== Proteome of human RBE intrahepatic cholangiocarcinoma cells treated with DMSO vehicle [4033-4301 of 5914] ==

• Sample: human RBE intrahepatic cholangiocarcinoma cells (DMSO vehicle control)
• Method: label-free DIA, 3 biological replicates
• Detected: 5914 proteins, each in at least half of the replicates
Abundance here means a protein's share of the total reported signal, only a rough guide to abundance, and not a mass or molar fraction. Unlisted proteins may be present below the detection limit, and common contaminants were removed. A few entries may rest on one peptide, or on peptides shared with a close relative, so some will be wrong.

Rank	Gene	Protein name	Share (ppm)	Detected in
4033	RABEP2	Rab GTPase-binding effector protein 2	39	2/3
4034	WASF1	Actin-binding protein WASF1	39	3/3
4035	MARK2	Serine/threonine-protein kinase MARK2	39	3/3
4036	POLR3B	DNA-directed RNA polymerase III subunit RPC2	39	3/3
4037	SPPL2A	Signal peptide peptidase-like 2A	39	3/3
4038	PNPLA4	Patatin-like phospholipase domain-containing protein 4	39	3/3
4039	SH2D4A	SH2 domain-containing protein 4A	39	3/3
4040	MAP3K20	Mitogen-activated protein kinase kinase kinase 20	39	3/3
4041	KCTD10	BTB/POZ domain-containing adapter for CUL3-mediated RhoA degradation protein 3	39	3/3
4042	MRPL16	Large ribosomal subunit protein uL16m	39	3/3
4043	ME3	NADP-dependent malic enzyme, mitochondrial	39	3/3
4044	FOCAD	Focadhesin	39	3/3
4045	ME1	NADP-dependent malic enzyme	39	3/3
4046	RCN2	Reticulocalbin-2	39	3/3
4047	SRD5A3	Polyprenal reductase	39	3/3
4048	AMPD2	AMP deaminase 2	39	3/3
4049	PRR12	Proline-rich protein 12	39	3/3
4050	TRIM21	E3 ubiquitin-protein ligase TRIM21	39	3/3
4051	CEBPD	CCAAT/enhancer-binding protein delta	39	3/3
4052	GMFB	Glia maturation factor beta	39	3/3
4053	DOCK9	Dedicator of cytokinesis protein 9	38	3/3
4054	SHANK2	SH3 and multiple ankyrin repeat domains protein 2	38	3/3
4055	HACD2	Very-long-chain (3R)-3-hydroxyacyl-CoA dehydratase 2	38	3/3
4056	NUP54	Nucleoporin p54	38	3/3
4057	ATG5	Autophagy protein 5	38	3/3
4058	NSRP1	Nuclear speckle splicing regulatory protein 1	38	3/3
4059	BTN2A1	Butyrophilin subfamily 2 member A1	38	3/3
4060	TRMT61B	tRNA (adenine(58)-N(1))-methyltransferase, mitochondrial	38	3/3
4061	QRSL1	Glutamyl-tRNA(Gln) amidotransferase subunit A, mitochondrial	38	3/3
4062	DMAC2	Distal membrane-arm assembly complex protein 2	38	3/3
4063	ORC2	Origin recognition complex subunit 2	38	3/3
4064	THNSL1	Threonine synthase-like 1	38	3/3
4065	PI4KB	Phosphatidylinositol 4-kinase beta	38	3/3
4066	HERC4	Probable E3 ubiquitin-protein ligase HERC4	38	3/3
4067	EXOC6B	Exocyst complex component 6B	38	3/3
4068	AGL	Glycogen debranching enzyme	38	3/3
4069	SLC25A29	Mitochondrial basic amino acids transporter	38	3/3
4070	ISCU	Iron-sulfur cluster assembly enzyme ISCU	38	3/3
4071	CLPTM1L	Lipid scramblase CLPTM1L	38	3/3
4072	LZTFL1	Leucine zipper transcription factor-like protein 1	38	3/3
4073	SH3GLB1	Endophilin-B1	38	3/3
4074	KITLG	Kit ligand	38	3/3
4075	USP24	Ubiquitin carboxyl-terminal hydrolase 24	38	3/3
4076	MAEA	E3 ubiquitin-protein transferase MAEA	38	3/3
4077	INTS3	Integrator complex subunit 3	38	3/3
4078	NCAPG2	Condensin-2 complex subunit G2	38	3/3
4079	TRAPPC9	Trafficking protein particle complex subunit 9	38	3/3
4080	ZFTRAF1	Zinc finger TRAF-type-containing protein 1	38	3/3
4081	STX16	Syntaxin-16	38	3/3
4082	CLK3	Dual specificity protein kinase CLK3	38	3/3
4083	INTS9	Integrator complex subunit 9	38	3/3
4084	PON3	Serum paraoxonase/lactonase 3	38	3/3
4085	YRDC	Threonylcarbamoyl-AMP synthase	38	3/3
4086	SMYD3	Histone-lysine N-methyltransferase SMYD3	38	3/3
4087	NEDD4	E3 ubiquitin-protein ligase NEDD4	38	3/3
4088	VPS51	Vacuolar protein sorting-associated protein 51 homolog	38	3/3
4089	FHL3	Four and a half LIM domains protein 3	38	3/3
4090	NFATC2	Nuclear factor of activated T-cells, cytoplasmic 2	38	3/3
4091	KDM3A	Lysine-specific demethylase 3A	38	3/3
4092	NOP9	Nucleolar protein 9	38	3/3
4093	SWI5	DNA repair protein SWI5 homolog	38	3/3
4094	ZBTB33	Transcriptional regulator Kaiso	38	3/3
4095	TBC1D5	TBC1 domain family member 5	38	3/3
4096	USP16	Ubiquitin carboxyl-terminal hydrolase 16	38	3/3
4097	ARMC10	Armadillo repeat-containing protein 10	38	3/3
4098	ANAPC5	Anaphase-promoting complex subunit 5	38	3/3
4099	PEX26	Peroxisome assembly protein 26	38	3/3
4100	NR3C1	Glucocorticoid receptor	38	3/3
4101	NES	Nestin	38	3/3
4102	SCO1	Protein SCO1 homolog, mitochondrial	38	3/3
4103	MRPS14	Small ribosomal subunit protein uS14m	38	3/3
4104	PIK3R1	Phosphatidylinositol 3-kinase regulatory subunit alpha	38	2/3
4105	GOLPH3L	Golgi phosphoprotein 3-like	38	3/3
4106	ACSS1	Acetyl-coenzyme A synthetase 2-like, mitochondrial	38	3/3
4107	PXN	Paxillin	38	3/3
4108	HBS1L	HBS1-like protein	38	3/3
4109	MLST8	Target of rapamycin complex subunit LST8	38	3/3
4110	PVR	Poliovirus receptor	38	3/3
4111	TRAPPC2L	Trafficking protein particle complex subunit 2-like protein	38	3/3
4112	APOBEC3B	DNA dC->dU-editing enzyme APOBEC-3B	38	3/3
4113	KIAA1671	Uncharacterized protein KIAA1671	38	3/3
4114	ZPR1	Zinc finger protein ZPR1	38	3/3
4115	GLT8D1	Glycosyltransferase 8 domain-containing protein 1	38	3/3
4116	TPMT	Thiopurine S-methyltransferase	38	3/3
4117	PRIM2	DNA primase large subunit	37	3/3
4118	MAGED2	Melanoma-associated antigen D2	37	3/3
4119	ABRACL	Costars family protein ABRACL	37	3/3
4120	PUDP	Pseudouridine-5'-phosphatase	37	3/3
4121	VPS28	Vacuolar protein sorting-associated protein 28 homolog	37	3/3
4122	HOMER3	Homer protein homolog 3	37	3/3
4123	ELP1	Elongator complex protein 1	37	3/3
4124	MED16	Mediator of RNA polymerase II transcription subunit 16	37	3/3
4125	CBFB	Core-binding factor subunit beta	37	3/3
4126	OXCT1	Succinyl-CoA:3-ketoacid coenzyme A transferase 1, mitochondrial	37	3/3
4127	WDHD1	WD repeat and HMG-box DNA-binding protein 1	37	3/3
4128	RASSF7	Ras association domain-containing protein 7	37	3/3
4129	SMG8	Nonsense-mediated mRNA decay factor SMG8	37	3/3
4130	CSF1	Macrophage colony-stimulating factor 1	37	3/3
4131	RABAC1	Prenylated Rab acceptor protein 1	37	3/3
4132	RRAGC/RRAGD	Ras-related GTP-binding protein C	37	3/3
4133	RGS10	Regulator of G-protein signaling 10	37	3/3
4134	MRC2	C-type mannose receptor 2	37	3/3
4135	A0A6Q8PF18	Tripartite motif-containing protein 2	37	3/3
4136	LACTB	Serine beta-lactamase-like protein LACTB, mitochondrial	37	3/3
4137	SLC4A2	Anion exchange protein 2	37	3/3
4138	PYGL	Glycogen phosphorylase, liver form	37	3/3
4139	METTL2B	tRNA N(3)-cytidine methyltransferase METTL2B	37	3/3
4140	FAM76B	Protein FAM76B	37	3/3
4141	RILPL1	RILP-like protein 1	37	3/3
4142	AAR2	Protein AAR2 homolog	37	3/3
4143	MACROH2A2	Core histone macro-H2A.2	37	3/3
4144	PHF14	PHD finger protein 14	37	3/3
4145	BIRC2	Baculoviral IAP repeat-containing protein 2	37	3/3
4146	NACC1	Nucleus accumbens-associated protein 1	37	3/3
4147	PLEKHA6	Pleckstrin homology domain-containing family A member 6	37	3/3
4148	HK1	Hexokinase-1	37	3/3
4149	MED4	Mediator of RNA polymerase II transcription subunit 4	37	3/3
4150	TPRKB	EKC/KEOPS complex subunit TPRKB	37	3/3
4151	RAD9A	Cell cycle checkpoint control protein RAD9A	37	3/3
4152	TIMELESS	Protein timeless homolog	37	3/3
4153	TRIM24	Transcription intermediary factor 1-alpha	37	3/3
4154	MTERF3	Transcription termination factor 3, mitochondrial	37	3/3
4155	ARL6IP1	ADP-ribosylation factor-like protein 6-interacting protein 1	37	3/3
4156	ENDOD1	Endonuclease domain-containing 1 protein	37	3/3
4157	INTS4	Integrator complex subunit 4	37	3/3
4158	LHPP	Phospholysine phosphohistidine inorganic pyrophosphate phosphatase	37	3/3
4159	PNMA2	Paraneoplastic antigen Ma2	37	3/3
4160	CUL5	Cullin-5	37	3/3
4161	RCE1	CAAX prenyl protease 2	37	3/3
4162	ARHGAP21	Rho GTPase-activating protein 21	37	3/3
4163	INTS11	Integrator complex subunit 11	37	3/3
4164	PDCD4	Programmed cell death protein 4	37	3/3
4165	MYO1E	Unconventional myosin-Ie	37	3/3
4166	INTS2	Integrator complex subunit 2	37	3/3
4167	UPF2	Regulator of nonsense transcripts 2	37	3/3
4168	CTSL	Procathepsin L	37	3/3
4169	ARSB	Arylsulfatase B	37	3/3
4170	TTC19	Tetratricopeptide repeat protein 19, mitochondrial	37	3/3
4171	SPATS2	Spermatogenesis-associated serine-rich protein 2	37	3/3
4172	FERMT1	Fermitin family homolog 1	37	3/3
4173	SELENOO	Protein adenylyltransferase SelO, mitochondrial	37	3/3
4174	WDSUB1	WD repeat, SAM and U-box domain-containing protein 1	37	3/3
4175	KNTC1	Kinetochore-associated protein 1	36	3/3
4176	MED25	Mediator of RNA polymerase II transcription subunit 25	36	3/3
4177	SLC30A1	Proton-coupled zinc antiporter SLC30A1	36	3/3
4178	TIA1	Cytotoxic granule associated RNA binding protein TIA1	36	3/3
4179	CWC25	Pre-mRNA-splicing factor CWC25 homolog	36	3/3
4180	SMARCD1	SWI/SNF-related matrix-associated actin-dependent regulator of chromatin subfamily D member 1	36	3/3
4181	BBX	HMG box transcription factor BBX	36	3/3
4182	GRB14	Growth factor receptor-bound protein 14	36	3/3
4183	MCL1	Induced myeloid leukemia cell differentiation protein Mcl-1	36	3/3
4184	PPP3CA	Protein phosphatase 3 catalytic subunit alpha	36	3/3
4185	RBM15B	Putative RNA-binding protein 15B	36	3/3
4186	MRPL53	Large ribosomal subunit protein mL53	36	3/3
4187	EMC7	Endoplasmic reticulum membrane protein complex subunit 7	36	3/3
4188	KCTD1	BTB/POZ domain-containing protein KCTD1	36	3/3
4189	C5orf24	UPF0461 protein C5orf24	36	3/3
4190	PLCD3	1-phosphatidylinositol 4,5-bisphosphate phosphodiesterase delta-3	36	3/3
4191	SH3RF1	E3 ubiquitin-protein ligase SH3RF1	36	3/3
4192	SMARCE1	SWI/SNF-related matrix-associated actin-dependent regulator of chromatin subfamily E member 1	36	3/3
4193	ATL2	Atlastin-2	36	3/3
4194	RASSF2	Ras association domain-containing protein 2	36	3/3
4195	TTI1	TELO2-interacting protein 1 homolog	36	3/3
4196	SLC30A7	Zinc transporter 7	36	3/3
4197	DBR1	Lariat debranching enzyme	36	3/3
4198	SMC5	Structural maintenance of chromosomes protein 5	36	3/3
4199	BRCA1	Breast cancer type 1 susceptibility protein	36	3/3
4200	OPLAH	5-oxoprolinase	36	3/3
4201	ABHD17B	Alpha/beta hydrolase domain-containing protein 17B	36	3/3
4202	TMEM256	Transmembrane protein 256	36	3/3
4203	MYO5A	Unconventional myosin-Va	36	3/3
4204	SLC38A1	Sodium-coupled neutral amino acid symporter 1	36	3/3
4205	NEK7	Serine/threonine-protein kinase Nek7	36	3/3
4206	PIGO	GPI ethanolamine phosphate transferase 3, catalytic subunit	36	3/3
4207	MKRN2	E3 ubiquitin-protein ligase makorin-2	36	3/3
4208	PREPL	Prolyl endopeptidase-like	36	3/3
4209	KDM5A	Lysine-specific demethylase 5A	36	3/3
4210	VPS39	Vam6/Vps39-like protein	36	3/3
4211	ACSF3	Malonate--CoA ligase ACSF3, mitochondrial	36	3/3
4212	MAK16	Protein MAK16 homolog	36	3/3
4213	SELENOI	Ethanolaminephosphotransferase 1	36	3/3
4214	ATG7	Ubiquitin-like modifier-activating enzyme ATG7	36	3/3
4215	LYAR	Cell growth-regulating nucleolar protein	36	3/3
4216	CZIB	CXXC motif containing zinc binding protein	36	3/3
4217	YIF1B	Protein YIF1B	36	3/3
4218	CDCA5	Sororin	36	3/3
4219	SLC4A1AP	Kanadaptin	36	3/3
4220	CDAN1	Codanin-1	36	3/3
4221	ZC2HC1A	Zinc finger C2HC domain-containing protein 1A	36	3/3
4222	UBE2A	Ubiquitin-conjugating enzyme E2 A	36	3/3
4223	ETV6	Transcription factor ETV6	36	3/3
4224	VAMP7	Vesicle-associated membrane protein 7	36	3/3
4225	SLC25A11	Mitochondrial 2-oxoglutarate/malate carrier protein	36	3/3
4226	KAT7	Histone acetyltransferase KAT7	36	3/3
4227	COG3	Conserved oligomeric Golgi complex subunit 3	36	3/3
4228	SCOC	Short coiled-coil protein	36	2/3
4229	ZC3HC1	Zinc finger C3HC-type protein 1	36	3/3
4230	FCSK	L-fucose kinase	36	3/3
4231	TBCB	Tubulin-folding cofactor B	36	3/3
4232	MIEN1	Migration and invasion enhancer 1	36	3/3
4233	CNNM3	Metal transporter CNNM3	35	3/3
4234	MOB2	MOB kinase activator 2	35	3/3
4235	SDF4	45 kDa calcium-binding protein	35	3/3
4236	CGGBP1	CGG triplet repeat-binding protein 1	35	3/3
4237	NABP2	SOSS complex subunit B1	35	3/3
4238	CDCP1	CUB domain-containing protein 1	35	3/3
4239	BIRC6	Dual E2 ubiquitin-conjugating enzyme/E3 ubiquitin-protein ligase BIRC6	35	3/3
4240	UPP1	Uridine phosphorylase 1	35	3/3
4241	KTI12	Protein KTI12 homolog	35	3/3
4242	TASOR2	Protein TASOR 2	35	3/3
4243	TRMU	Mitochondrial tRNA-specific 2-thiouridylase 1	35	3/3
4244	SLC20A2	Sodium-dependent phosphate transporter 2	35	3/3
4245	OSTM1	Osteopetrosis-associated transmembrane protein 1	35	3/3
4246	CHTOP	Chromatin target of PRMT1 protein	35	3/3
4247	GPR39	G-protein coupled receptor 39	35	3/3
4248	DNAJC11	DnaJ homolog subfamily C member 11	35	3/3
4249	GOLPH3	Golgi phosphoprotein 3	35	3/3
4250	PIGT	GPI transamidase component PIG-T	35	3/3
4251	TGFB2	Transforming growth factor beta-2 proprotein	35	3/3
4252	DIPK2A	Divergent protein kinase domain 2A	35	3/3
4253	NDRG2	Protein NDRG2	35	3/3
4254	COMMD8	COMM domain-containing protein 8	35	3/3
4255	SEC61B	Protein transport protein Sec61 subunit beta	35	3/3
4256	POGZ	Pogo transposable element with ZNF domain	35	3/3
4257	RBM23	Probable RNA-binding protein 23	35	3/3
4258	MRPL50	Large ribosomal subunit protein mL50	35	3/3
4259	AVL9	Late secretory pathway protein AVL9 homolog	35	2/3
4260	TRIAP1	TP53-regulated inhibitor of apoptosis 1	35	3/3
4261	FPGS	Folylpolyglutamate synthase, mitochondrial	35	3/3
4262	FASTKD5	FAST kinase domain-containing protein 5, mitochondrial	35	3/3
4263	REEP5	Receptor expression-enhancing protein 5	35	3/3
4264	TP53BP2	Apoptosis-stimulating of p53 protein 2	35	3/3
4265	GPKOW	G-patch domain and KOW motifs-containing protein	35	3/3
4266	NRBP1	Nuclear receptor-binding protein	35	3/3
4267	UBE2Z	Ubiquitin-conjugating enzyme E2 Z	35	3/3
4268	HSPA13	Heat shock 70 kDa protein 13	35	3/3
4269	CYB5R1	NADH-cytochrome b5 reductase 1	35	3/3
4270	ATP6V1D	V-type proton ATPase subunit D	35	3/3
4271	EFR3A	Protein EFR3 homolog A	35	3/3
4272	PCIF1	mRNA (2'-O-methyladenosine-N(6)-)-methyltransferase	35	3/3
4273	HNMT	Histamine N-methyltransferase	35	3/3
4274	AGRN	Agrin	35	3/3
4275	FAM234A	Protein FAM234A	35	3/3
4276	BRPF1	Peregrin	35	3/3
4277	UHRF2	E3 ubiquitin-protein ligase UHRF2	35	3/3
4278	FADD	FAS-associated death domain protein	35	3/3
4279	ARMC1	Armadillo repeat-containing protein 1	35	3/3
4280	GABARAP/GABARAPL1	Gamma-aminobutyric acid receptor-associated protein	35	3/3
4281	NUDT2	Bis(5'-nucleosyl)-tetraphosphatase [asymmetrical]	35	3/3
4282	WAC	WW domain-containing adapter protein with coiled-coil	35	3/3
4283	AKR1C2	Aldo-keto reductase family 1 member C2	35	3/3
4284	TARBP1	tRNA (guanosine(18)-2'-O)-methyltransferase TARBP1	35	3/3
4285	MAT1A	S-adenosylmethionine synthase isoform type-1	35	2/3
4286	LTN1	E3 ubiquitin-protein ligase listerin	35	3/3
4287	FAIM	Fas apoptotic inhibitory molecule 1	35	2/3
4288	TRIP11	Thyroid receptor-interacting protein 11	35	3/3
4289	KIRREL1	Kin of IRRE-like protein 1	35	3/3
4290	CHMP3	Charged multivesicular body protein 3	35	3/3
4291	ADAT3	Probable inactive tRNA-specific adenosine deaminase-like protein 3	35	3/3
4292	ARHGEF18	Rho guanine nucleotide exchange factor 18	35	3/3
4293	PEX6	Peroxisomal ATPase PEX6	35	3/3
4294	SLC25A40	Mitochondrial glutathione transporter SLC25A40	35	3/3
4295	NIPA1	Magnesium transporter NIPA1	35	3/3
4296	C5orf22	UPF0489 protein C5orf22	35	3/3
4297	TASOR	Protein TASOR	35	3/3
4298	PARP14	Protein mono-ADP-ribosyltransferase PARP14	35	3/3
4299	GALM	Galactose mutarotase	35	3/3
4300	SECISBP2L	Selenocysteine insertion sequence-binding protein 2-like	35	2/3
4301	DAGLB	Diacylglycerol lipase-beta	35	3/3